## CELE_F57C2.4 (Toxin), Caenorhabditis elegans

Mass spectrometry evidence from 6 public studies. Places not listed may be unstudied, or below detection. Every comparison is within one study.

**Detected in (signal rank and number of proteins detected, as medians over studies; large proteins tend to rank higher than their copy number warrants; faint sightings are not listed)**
* whole organism | #1300 of 4500 (3 studies, 1300 to 2900)
* whole animal | #2900 of 4300 (1 study)

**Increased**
* day 15 vs day 1 of adulthood, wild type — whole adult C. elegans worms — 9.6× (n=4)

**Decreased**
* added Sip1 vs no added chaperone — insoluble fraction of lysate from non-synchronized hsp-17 deletion Caenorhabditis elegans heated at 37 °C — 2.7× (n=4)
* daf-2(e1370) vs wild type, both at day 15 of adulthood — whole adult C. elegans worms — 3.3× (n=4)